Mus musculus Tsc1 (Hamartin)

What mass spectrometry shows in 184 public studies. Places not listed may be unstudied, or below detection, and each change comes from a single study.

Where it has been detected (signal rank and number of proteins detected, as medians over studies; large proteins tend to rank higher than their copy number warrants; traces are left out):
* thalamus [#1600 of 8800 (1 study)]
* ML-1 cells [#1500 of 7000 (1 study)]
* reticulocytes [#1000 of 2500 (1 study)]
* prefrontal cortex [#1800 of 6200 (3 studies, 1500 to 2200)]
* anterior presomitic mesoderm [#2200 of 7500 (1 study)]
* somites [#2200 of 7500 (1 study)]
* posterior presomitic mesoderm [#2300 of 7400 (1 study)]
* mast cells [#2400 of 6600 (1 study)]
* gonadal white adipocytes [#2800 of 7600 (1 study)]
* cerebral cortex [#2600 of 6500 (8 studies, middle half 1700 to 3200)]
* cortical neurons (Mus musculus with West Nile virus) [#2200 of 4800 (1 study)]
* midbrain [#2300 of 5100 (1 study)]
* brain [#2500 of 5800 (29 studies, middle half 2000 to 2900)]
* striatum [#2500 of 5700 (7 studies, 1800 to 3700)]
* thymus [#3000 of 7900 (2 studies, 980 to 4900)]
* BV-2 cells [#2900 of 7100 (2 studies, 920 to 4800)]
* cortical neurons [#2600 of 5900 (4 studies, 1700 to 4600)]
* E0771 cells [#2700 of 6000 (1 study)]
* muscle [#2100 of 3500 (1 study)]
* bone marrow-derived macrophages [#3200 of 7800 (3 studies, 2500 to 4000)]
* Hepa 1-6 cells [#3100 of 7800 (1 study)]
* dentate gyrus [#2500 of 4700 (1 study)]
* iKras PDAC cells [#2600 of 5100 (1 study)]
* podocytes [#3200 of 7400 (1 study)]
* kidney [#3100 of 6800 (4 studies, 2600 to 4800)]
* B cells [#3100 of 6800 (2 studies, 2000 to 4200)]
* pancreatic islets [#3200 of 7200 (4 studies, 2800 to 3800)]
* spermatocytes [#3300 of 7000 (1 study)]
* corpus callosum [#2800 of 5100 (2 studies, 2600 to 3100)]
* B16-F10 cells [#3400 of 7400 (1 study)]
* hippocampus [#2900 of 5200 (21 studies, middle half 2400 to 3300)]
* hippocampal neurons [#3500 of 7300 (2 studies, 2500 to 4400)]
* naive CD4+ T cells [#2700 of 4500 (1 study)]
* liver [#3300 of 6400 (15 studies, middle half 2500 to 4300)]
* C2C12 cells [#3500 of 7200 (1 study)]
* testis [#3500 of 7200 (3 studies, 2900 to 3800)]
* primary neurons [#4000 of 9200 (1 study)]
* hypothalamus [#3400 of 6300 (5 studies, 2000 to 4400)]
* diaphragm [#3300 of 6100 (1 study)]
* full-grown oocytes [#2800 of 4200 (1 study)]
* spermatogonia [#3700 of 7300 (1 study)]
* blood progenitor cells [#4100 of 8300 (1 study)]
* cultured hippocampal neurons [#3000 of 4400 (1 study)]
* embryo head [#3900 of 7400 (1 study)]
* retina [#4000 of 7500 (2 studies, 2800 to 5200)]
* activated CD4+ T cells [#3100 of 4400 (1 study)]
* fibroblasts [#3700 of 6400 (2 studies, 3000 to 4500)]
* nucleus accumbens [#3500 of 5400 (1 study)]
* astrocytes [#3900 of 6800 (2 studies, 3800 to 4000)]
* mini-oocytes [#3700 of 6000 (1 study)]
* embryonic stem cells [#3800 of 6100 (2 studies, 3200 to 4400)]
* pericytes [#3500 of 5000 (1 study)]
* Th2 cells [#4200 of 7200 (1 study)]
* CD8+ T cells [#4200 of 7100 (5 studies, 3400 to 5500)]
* glomeruli [#5000 of 9700 (1 study)]
* liver sinusoidal endothelial cells [#4100 of 6500 (1 study)]
* NIH-3T3 cells [#4000 of 6200 (2 studies, 3700 to 4300)]
* embryonic cerebral cortex [#3700 of 5300 (1 study)]
* pancreas [#4400 of 7400 (2 studies, 4300 to 4500)]
* lymph node T cells [#4300 of 7000 (1 study)]
* cerebellum [#4300 of 6700 (4 studies, 4000 to 4800)]
* forebrain [#4600 of 7600 (1 study)]
* spleen [#4200 of 6100 (1 study)]
* embryonic fibroblasts [#4500 of 6900 (7 studies, 3800 to 5400)]
* lung fibroblasts [#4700 of 7100 (1 study)]
* bone marrow inflammatory monocytes [#4600 of 6700 (1 study)]
* colon epithelial cells [#5100 of 7700 (1 study)]
* spinal cord macrophages [#5300 of 8400 (1 study)]
* round spermatids [#4900 of 7000 (1 study)]
* IMG microglial cells [#5400 of 8100 (1 study)]
* visceral adipose tissue [#5700 of 8700 (1 study)]
* subcutaneous adipose tissue [#5800 of 8700 (1 study)]

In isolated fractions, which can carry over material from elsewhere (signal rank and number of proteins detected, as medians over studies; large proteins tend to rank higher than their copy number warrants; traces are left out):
* brain and spinal cord, myelin [#590 of 4400 (1 study)]
* cerebral cortex, synaptoneurosomes [#1100 of 8600 (1 study)]
* hippocampus, cytosol [#2200 of 7800 (1 study)]
* cerebral cortex, synaptosomes [#2300 of 8100 (1 study)]

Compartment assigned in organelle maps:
* cytoplasm [liver]

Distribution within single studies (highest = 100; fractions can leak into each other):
* brain 100, kidney 46, liver 46
* brain 100, kidney 55, liver 53

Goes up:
* medium conditioned for 24 h by gonadal white adipose tissue adipocytes from high-fat-diet-fed mice | medium from Atg7 knockout adipocytes vs medium from wild type adipocytes, both on high-fat diet | 1.6-fold (n=4)
* pancreatic islets of female mice | beta-cell Vps41 knockout vs floxed control | 1.5-fold (n=3)
* sorted blood reticulocytes of mice | Ube2h conditional knockout (Vav1-Cre) vs wild type | 1.3-fold (n=3)

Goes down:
* primary B cells from mouse lymph nodes, activated in culture | LPS + IL-4 stimulation vs naive | 4.3-fold (n=3)
* CD19+ B cells sorted from lymph nodes of adult C57BL/6 mice | LPS and IL-4 (24 h) vs naive | 1.7-fold (n=3)
* B cells purified from lymph nodes of adult C57BL/6 mice | anti-IgM (40 h) vs naive | 2.2-fold (n=3)
* B cells purified from lymph nodes of adult C57BL/6 mice | anti-IgM + anti-CD40 (40 h) vs naive | 2-fold (n=3)
* B cells purified from lymph nodes of adult C57BL/6 mice | anti-IgM + anti-CD40 + IL-4 (40 h) vs naive | 1.9-fold (n=3)
* B cells purified from lymph nodes of adult C57BL/6 mice | anti-IgM + IL-4 (40 h) vs naive | 1.6-fold (n=3)
* EpCAM+ colonic epithelial cells sorted from distal colon of C57BL/6 mice | wild-type C. rodentium-attached cells (6 dpi) vs uninfected | 1.7-fold (n=3)
* EpCAM+ colonic epithelial cells sorted from distal colon of C57BL/6 mice | CRM12 C. rodentium-attached cells (6 dpi) vs uninfected | 1.8-fold (n=3)
* livers of adult female mice after 24 h fasting | hepatocyte Tsc1 knockout vs wild type | 2.3-fold (n=4)
* livers of adult female mice after 24 h fasting | hepatocyte Tsc1 knockout with RagA GTP vs wild type | 2.2-fold (n=4)

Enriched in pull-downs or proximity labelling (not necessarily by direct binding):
* anti-GR ChIP pull-downs from mouse embryonic fibroblasts | anti-GR pull-down vs IgG pull-down, in wild-type cells | quantified only in wild-type GR (n=3)
* pull-downs with avidin beads from mouse liver lysate | RACK2 pull-down vs beads without RACK2, both with 10 uM KIKIC peptide | 2.2-fold (n=2)
* streptavidin pull-downs from somatosensory cortex of Sim1-Cre mice (layer 5 PT neurons) | PSD-targeted TurboID vs no TurboID | quantified only in Sim1 PSD (n=2)
* streptavidin pull-downs of APEX2-biotinylated proteins from the striatum of adult mice with Anxa1-Cre-targeted dopamine axons | Anxa1-Cre APEX2 pull-down vs Cre-negative control, Lrrk2 G2019S vehicle | quantified only in G2019S vehicle (n=3)
* anti-KLF5 and control IgG immunoprecipitations from mouse trophoblast stem cells | KLF5 antibody pull-down vs IgG control | quantified only in TSC KLF5 (n=3)

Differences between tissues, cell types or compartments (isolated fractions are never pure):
* Mus musculus | isolated brain endothelial cells vs full brain tissue | 27-fold lower (n=4)
* Mus musculus synaptic membranes | cerebellum vs hippocampus, males | 3.7-fold lower (n=4)
* Mus musculus | cerebellum vs frontal cortex | 1.8-fold lower (n=8)
* Mus musculus | kidney vs brain | 2.2-fold lower (n=2)
* Mus musculus | kidney vs brain | 1.8-fold lower (n=2)
* Mus musculus | liver vs brain | 2.2-fold lower (n=2)
* Mus musculus | liver vs brain | 1.9-fold lower (n=2)
* mouse neural stem cells | nucleus vs whole cell input | 2.5-fold lower (n=4)

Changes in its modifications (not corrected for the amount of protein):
* S1074 phosphorylation (Q9EP53): mouse embryonic stem cells grown in SILAC medium | cisplatin (5 µM, 4 h) vs untreated | 2.1-fold lower (n=6)
* S1074 phosphorylation (Q9EP53): Erk1-knockout, Erk2-null mouse embryonic stem cells expressing analogue-sensitive Erk2 Q103A and inducible cRAF-ErT2 | 4OHT induction of cRAF-ErT2 (2 h) vs non-induced, both with DMSO | 1.7-fold higher (n=3)
* S1094 phosphorylation (Q9EP53): mouse 3T3-L1 adipocytes differentiated in culture | insulin (100 nM, 10 min) vs no insulin, in control cells | 2.5-fold higher (n=6)
* S329 phosphorylation (Q9EP53): mouse 3T3-L1 adipocytes differentiated in culture | chronic insulin vs untreated, both insulin-stimulated | 5.3-fold lower (n=4)
* S332 phosphorylation (Q9EP53): mouse 3T3-L1 adipocytes differentiated in culture | antimycin A vs untreated, both insulin-stimulated | 5.1-fold lower (n=4)
* S502 phosphorylation (Q9EP53): mouse 3T3-L1 adipocytes differentiated in culture | insulin (100 nM, 10 min) vs no insulin, in control cells | 1.5-fold lower (n=6)
* S502 phosphorylation (Q9EP53): mouse 3T3-L1 adipocytes differentiated in culture | dexamethasone vs untreated, both unstimulated | 3-fold lower (n=4)
* S512 phosphorylation (Q9EP53): mouse Ba/F3 cells expressing FLT3-ITD with the insertion in the juxtamembrane domain | quizartinib (24 h) vs untreated | 1.7-fold higher (n=4)
* S518 phosphorylation (Q9EP53): mouse Ba/F3 pro-B cells expressing JAK2 | ruxolitinib and EPO vs EPO alone, wild-type JAK2 | 1.8-fold lower (n=4)
* S518 phosphorylation (Q9EP53): ULK1/ULK2 double knockout mouse embryonic fibroblasts | HBSS starvation (1 h) vs fed DMEM, in ULK1-re-expressing cells | 1.6-fold higher (n=5)
* S521 phosphorylation (Q9EP53): mouse Ba/F3 pro-B cells expressing JAK2 | ruxolitinib and EPO vs EPO alone, wild-type JAK2 | 2.2-fold lower (n=4)
* S535 phosphorylation (Q9EP53): ULK1/ULK2 double knockout mouse embryonic fibroblasts | HBSS starvation (1 h) vs fed DMEM, in ULK1-re-expressing cells | 1.6-fold higher (n=5)
* S558 phosphorylation (Q9EP53): ULK1/ULK2 double knockout mouse embryonic fibroblasts | HBSS starvation (1 h) vs fed DMEM, in ULK1-re-expressing cells | 2.4-fold higher (n=5)
* S592 phosphorylation (Q9EP53): mouse Ba/F3 pro-B cells expressing JAK2 | EPO vs untreated, wild-type JAK2 | 3.5-fold higher (n=4)
* Y297 phosphotyrosine (Q9EP53): mouse NMuMG mammary epithelial cells stably expressing the indicated construct | Fgfr2 lacking exon 18 vs full-length Fgfr2 | quantified only in Fgfr2-dE18 (n=3)